Title: Methylarginine

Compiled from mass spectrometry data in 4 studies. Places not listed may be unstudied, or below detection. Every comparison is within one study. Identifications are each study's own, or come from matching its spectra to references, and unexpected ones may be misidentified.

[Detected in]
feces (Homo sapiens); 2 studies
blood serum (Homo sapiens); 1 study
kidney (Mus musculus); 1 study